**CELE_K03B4.2, HUN domain-containing protein, Caenorhabditis elegans**

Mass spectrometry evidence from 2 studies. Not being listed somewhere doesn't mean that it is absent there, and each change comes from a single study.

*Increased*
  UV-B (60 mJ/cm2, 6 h) vs mock treatment [whole L1 larvae of Caenorhabditis elegans lin-52(n771) mutants]: 23-fold (n=5)
  day 5 vs day 1 of adulthood, wild type [whole adult C. elegans worms]: 2.8-fold (n=4)
  day 15 vs day 1 of adulthood, wild type [whole adult C. elegans worms]: 2-fold (n=4)